Title: type I protein arginine methyltransferase (Prmt1) in Cricetulus griseus

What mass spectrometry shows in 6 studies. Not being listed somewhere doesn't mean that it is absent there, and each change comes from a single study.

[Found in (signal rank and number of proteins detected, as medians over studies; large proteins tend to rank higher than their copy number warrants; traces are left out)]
- CHO-K1 cells: #260 of 3700 (4 studies, 120 to 280)
- CHO cells: #160 of 1100 (1 study)
- V79 cells: #230 of 2200 (1 study)
- CHO-K1GS cells: #340 of 4700 (1 study)

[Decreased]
- stationary phase (168 h) vs exponential growth phase (96 h) [non-antibody-producing CHO-K1GS cells grown in shake-flask culture]: 2.4× (n=4)